# Sgpp1 Sphingosine-1-phosphate phosphatase 1, Mus musculus

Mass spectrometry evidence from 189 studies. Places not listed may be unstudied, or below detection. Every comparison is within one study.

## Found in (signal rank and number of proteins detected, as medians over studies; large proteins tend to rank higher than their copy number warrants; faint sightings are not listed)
intestinal crypts [no. 920 of 4100 (1 study)]
gonadal white adipocytes [no. 1400 of 7600 (1 study)]
J774A.1 cells [no. 1400 of 5900 (1 study)]
peritoneal macrophages [no. 1600 of 6800 (1 study)]
kidney tubules [no. 1700 of 6100 (2 studies, 1600 to 1800)]
paw skin [no. 1800 of 6900 (2 studies, 1600 to 2000)]
liver endothelial cells [no. 1400 of 4100 (1 study)]
sperm [no. 1400 of 4200 (3 studies, 860 to 2200)]
spinal cord macrophages [no. 2100 of 8400 (1 study)]
gastric epithelial cells [no. 1600 of 4400 (1 study)]
blastocyst [no. 1900 of 5200 (2 studies, 1300 to 2500)]
liver-recruited macrophages [no. 1800 of 4600 (1 study)]
RAW264.7 cells [no. 2100 of 6200 (1 study)]
induced regulatory T cells [no. 1700 of 3800 (1 study)]
liver sinusoidal endothelial cells [no. 2200 of 6500 (1 study)]
stomach [no. 2500 of 7700 (3 studies, 1900 to 3200)]
leukemia stem cells [no. 2200 of 6100 (2 studies, 1700 to 2800)]
glomerulus [no. 2300 of 6100 (3 studies, 2300 to 2800)]
preosteoclasts [no. 2300 of 5600 (1 study)]
MH22a cells [no. 2400 of 6300 (1 study)]
peritoneal exudate cells [no. 2100 of 4700 (1 study)]
C2C12 cells [no. 2400 of 6100 (2 studies, 1500 to 3400)]
cortical thymic epithelial cells [no. 1700 of 2900 (1 study)]
immortalized bone marrow-derived macrophages [no. 2200 of 4900 (2 studies, 1600 to 2800)]
fibroblasts [no. 2900 of 7900 (1 study)]
skin fibroblasts [no. 2400 of 5400 (1 study)]
NIH-3T3 cells [no. 2700 of 6800 (3 studies, 2300 to 4300)]
bone marrow [no. 2700 of 6200 (1 study)]
prostate [no. 1900 of 3100 (2 studies, 1600 to 2200)]
small intestine epithelium [no. 2400 of 4900 (1 study)]
pancreatic epithelial cells [no. 2600 of 5400 (1 study)]
T-cell blasts [no. 2300 of 4100 (1 study)]
kidney glomerulus [no. 3400 of 8800 (1 study)]
colon epithelium (Mus musculus with Citrobacter rodentium) [no. 2900 of 6300 (1 study)]
tenocytes [no. 2900 of 6200 (1 study)]
spinal cord stem cell cultures [no. 3200 of 7700 (1 study)]
glomerular endothelial cells [no. 2400 of 4000 (1 study)]
microglia [no. 3200 of 7000 (5 studies, 2100 to 3300)]
naive CD8+ T cells [no. 2600 of 4700 (2 studies, 2500 to 2700)]
retina [no. 3100 of 6700 (4 studies, 2300 to 5000)]
bone marrow monocytes [no. 2500 of 4100 (1 study)]
bone marrow-derived macrophages [no. 3100 of 6300 (6 studies, 1400 to 3700)]
heart left ventricle [no. 2800 of 5100 (1 study)]
BMA3.1A7 cells [no. 2900 of 5500 (1 study)]
MutuDC cells [no. 3200 of 6400 (1 study)]
CD4+ T cells [no. 3400 of 7200 (4 studies, 3000 to 4100)]
kidney [no. 3300 of 6600 (10 studies, middle half 2500 to 3900)]
BV-2 cells [no. 3600 of 8100 (1 study)]
ML-1 cells [no. 3400 of 7000 (1 study)]
hepatocytes [no. 3500 of 7100 (2 studies)]
epididymal white adipose tissue [no. 3200 of 5900 (2 studies, 2600 to 3900)]
cortical neurons [no. 3400 of 6500 (2 studies, 2900 to 3900)]
KP-1 cells [no. 2500 of 3600 (1 study)]
sublingual gland [no. 2600 of 3900 (1 study)]
subcutaneous white adipose tissue [no. 3500 of 6900 (2 studies, 3400 to 3700)]
thymus [no. 3800 of 7900 (2 studies, 3500 to 4200)]
activated CD4+ T cells [no. 3000 of 4800 (1 study)]
visceral adipose tissue [no. 4000 of 8700 (1 study)]
bone marrow inflammatory monocytes [no. 3600 of 6700 (1 study)]
testis [no. 3700 of 7200 (3 studies, 3400 to 4100)]
quadriceps muscle [no. 2800 of 4000 (1 study)]
subcutaneous adipose tissue [no. 4100 of 8700 (1 study)]
marginal zone B cells [no. 3100 of 4900 (1 study)]
hypothalamus [no. 3700 of 7100 (3 studies, 3500 to 4500)]
splenic marginal zone B cells [no. 3100 of 4900 (1 study)]
liver [no. 3500 of 5900 (32 studies, middle half 2900 to 3900)]
cardiac outflow tract [no. 3600 of 6200 (1 study)]
spleen [no. 4000 of 7800 (4 studies, 2800 to 5000)]
brain endothelial cells [no. 3000 of 4300 (1 study)]
CD8+ T cells [no. 3700 of 6600 (5 studies, 2600 to 4500)]
ileum [no. 3600 of 6100 (1 study)]
embryonic fibroblasts [no. 4000 of 7300 (8 studies, middle half 3300 to 4800)]
pancreatic islets [no. 4300 of 8400 (3 studies, 3600 to 5100)]
cytotoxic T cells [no. 3900 of 6800 (3 studies, 3500 to 3900)]
cerebral cortex [no. 4500 of 8600 (1 study)]
thoracic aorta [no. 4300 of 7900 (1 study)]
Th17 cells [no. 3800 of 6000 (1 study)]
γδT17 cells [no. 3800 of 6100 (1 study)]
pancreatic cancer organoids [no. 3500 of 5100 (1 study)]
prefrontal cortex [no. 3500 of 5100 (1 study)]
dorsal root ganglion [no. 4400 of 7900 (3 studies, 1600 to 4900)]
B cells [no. 4100 of 6800 (2 studies, 3700 to 4400)]
small intestine [no. 3800 of 6000 (2 studies, 3300 to 4400)]
IMG microglial cells [no. 4400 of 7700 (2 studies, 3700 to 5100)]
colon epithelial cells [no. 3900 of 6200 (2 studies, 3000 to 4900)]
spleen B cells [no. 3800 of 5900 (2 studies, 3500 to 4200)]
colon [no. 4700 of 8800 (1 study)]
intestine [no. 4500 of 7800 (2 studies, 3900 to 5100)]
thalamus [no. 4900 of 8800 (1 study)]
primary neurons [no. 5000 of 9200 (1 study)]
cultured microglia [no. 4400 of 7000 (1 study)]
brain [no. 4600 of 7700 (6 studies, 4300 to 5700)]
T cells [no. 4500 of 7400 (1 study)]
lymph node T cells [no. 4400 of 7000 (1 study)]
heart [no. 4100 of 6000 (1 study)]
intestinal epithelial cells [no. 4600 of 7300 (1 study)]
splenic red pulp macrophages [no. 4400 of 6400 (1 study)]
lung [no. 5000 of 8200 (6 studies, 3600 to 6200)]
hippocampal neurons [no. 5000 of 8000 (1 study)]
ovary [no. 5000 of 7900 (1 study)]
lung fibroblasts [no. 4700 of 7100 (1 study)]
large intestine [no. 5000 of 7300 (1 study)]
brown adipose tissue [no. 5500 of 7900 (1 study)]
striatum [no. 6000 of 8800 (1 study)]
glomeruli [no. 6400 of 9700 (1 study)]

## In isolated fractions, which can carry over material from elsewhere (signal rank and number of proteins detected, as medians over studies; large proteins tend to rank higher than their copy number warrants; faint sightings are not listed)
bone marrow-derived dendritic cells, phagosomes [no. 660 of 2300 (1 study)]
bone marrow, membranes [no. 1700 of 8500 (1 study)]

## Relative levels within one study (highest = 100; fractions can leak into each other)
blastocyst 100, morula 51, 8-cell embryo 28, late 2-cell embryo 8, down to 4-cell embryo 8
kidney 100, liver 76, brain 38
stomach 100, spleen 66, bone marrow 66, kidney 62, down to subcutaneous white adipose tissue 18
paw skin 100, dorsal spinal cord 31, dorsal root ganglion 26
fractions of 4T1 cells: 2800 g pellet 100, blebbisomes 54, large extracellular vesicles 34, motile vesicles 17

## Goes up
8-cell embryo vs 4-cell embryo — mouse oocytes and preimplantation embryos — 2.6× (n=3)
FOXO inhibitor vs none, both under mTOR inhibitor for 5 days — single pre-implantation mouse embryos — 1.8× (n=4)
wild-type C. rodentium-attached cells (6 dpi) vs uninfected — EpCAM+ colonic epithelial cells sorted from distal colon of C57BL/6 mice — 1.4× (n=3)
CRM12 C. rodentium-attached cells (6 dpi) vs uninfected — EpCAM+ colonic epithelial cells sorted from distal colon of C57BL/6 mice — 1.4× (n=3)
Lsd1 knockout vs wild type — mouse CCE embryonic stem cells — 1.6× (n=4)
wild-type Citrobacter rodentium infection vs uninfected — intestinal epithelial cells isolated from the colon of mice — 1.5× (n=2)
Slc33a1 knockout with empty vector vs Slc33a1 cDNA add-back — Slc33a1 knockout KPK mouse lung cancer cells — 1.7× (n=3)
late 2-cell embryo vs late 1-cell embryo — mouse oocytes and preimplantation embryos — quantified only in late 2-cell (n=3)
Slc6a6 (TauT) knockout vs wild type — Lin-negative leukemia stem cells sorted from spleens of leukemic mice — 1.6× (n=5)
DEN-induced tumor vs nontumor tissue of DEN-treated mice — mitochondria isolated from liver of adult C3H/HeJ mice — 2.1× (n=9)
hepatocyte Atg7 knockout with p62 S351A vs control — cytoplasmic fraction of livers from 3-month-old C57BL/6 mice — 2.1×
morula vs 8-cell embryo — mouse oocytes and preimplantation embryos — 1.8× (n=3)
24 h 2D culture of primary hepatocytes vs whole liver — primary hepatocytes isolated from liver of adult male C57BL/6NTac mice and 2D-cultured vs liver of adult male C57BL/6NTac mice — quantified only in Cultured 24 h (n=8)

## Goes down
activated vs naive — primary B cells from mouse lymph nodes — 2.7× (n=3)
LPS and IL-4 (24 h) vs naive — CD19+ B cells sorted from lymph nodes of adult C57BL/6 mice — 1.5× (n=3)
anti-CD40 (40 h) vs naive — B cells purified from lymph nodes of adult C57BL/6 mice — 1.9× (n=3)
anti-CD40 + IL-4 (40 h) vs naive — B cells purified from lymph nodes of adult C57BL/6 mice — 1.8× (n=3)
anti-IgM (40 h) vs naive — B cells purified from lymph nodes of adult C57BL/6 mice — 3× (n=3)
anti-IgM + anti-CD40 (40 h) vs naive — B cells purified from lymph nodes of adult C57BL/6 mice — 2.9× (n=3); this study has 2 more such comparisons
Dot1l knockout vs wild type — mouse CD8 T cells activated and expanded in culture for 8 days — 1.6× (n=4)
CD3/CD28 stimulation for 48 h vs not stimulated, Foxk1 knockout — CD8+ T cells from wild-type mice — 1.9× (n=4)
wild-type LSD1 rescue vs Lsd1 knockout — mouse CCE embryonic stem cells — 1.5× (n=4)
catalytic-mutant LSD1 (A540E/K662A) rescue vs Lsd1 knockout — mouse CCE embryonic stem cells — 1.7× (n=4)
RANKL vs no RANKL, both with M-CSF and arginine — preosteoclasts derived from mouse bone marrow cells cultured with M-CSF — 2.3× (n=4)
round spermatids vs late diplotene spermatocytes — sorted male germ cells from mouse testis — 1.8× (n=3)
early diplotene vs late pachytene spermatocytes — sorted male germ cells from mouse testis — 1.9× (n=3)
high-fat diet vs control diet — subcutaneous white adipose tissue of adult male C57BL/6 mice — 2× (n=6)

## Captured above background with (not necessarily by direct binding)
anti-EZH2 pull-down vs IgG control — immunoprecipitates from the cytoplasmic fraction of mouse B16 melanoma cells — quantified only in EZH2 IP (n=3)
Anxa1-Cre APEX2 pull-down vs Cre-negative control, Lrrk2 G2019S vehicle — streptavidin pull-downs of APEX2-biotinylated proteins from the striatum of adult mice with Anxa1-Cre-targeted dopamine axons — quantified only in G2019S vehicle (n=3)
Anxa1-Cre APEX2 pull-down vs Cre-negative control, Lrrk2 G2019S vehicle — streptavidin pull-downs of APEX2-biotinylated proteins from the substantia nigra pars compacta of adult mice with Anxa1-Cre-targeted dopamine neurons — quantified only in G2019S vehicle (n=3)

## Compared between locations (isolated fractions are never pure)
cTECs vs mTECs — Mus musculus — 1.4× lower (n=3)
kidney vs brain — Mus musculus — 2.6× higher (n=2)
kidney vs liver, ZT4 — Mus musculus nuclear extract — 1.8× lower (n=3)
liver vs brain — Mus musculus — 2× higher (n=2)
podocytes vs endothelial cells — Mus musculus — quantified only in endothelial (n=5)
exosomes vs parental cell lysate — Mus musculus T-cell blasts — 1.8× higher (n=3)

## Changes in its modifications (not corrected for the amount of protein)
S101 phosphorylation (Q9JI99): Fgfr2 lacking exon 18 overexpression vs GFP — mouse NMuMG mammary epithelial cells stably expressing the indicated construct — 1.6× lower (n=4)
S101 phosphorylation (Q9JI99): Fgfr2 lacking exon 18 vs full-length Fgfr2 — mouse NMuMG mammary epithelial cells stably expressing the indicated construct — 1.9× lower (n=4)
S65 phosphorylation (Q9JI99): pilocarpine-induced status epilepticus vs mock treatment, both 24 h after, diazepam given to both — hippocampus of adult male C57BL/6N mice — 1.3× lower (n=4)
S65 phosphorylation (Q9JI99): day 3 vs day 1 after plating, Erk1 R84H — mouse NIH3T3 cell clones stably expressing human Erk1 — 2.3× lower (n=3)
S65 phosphorylation (Q9JI99): day 3 vs day 1 after plating, Erk1 R84S — mouse NIH3T3 cell clones stably expressing human Erk1 — 2.2× lower (n=3)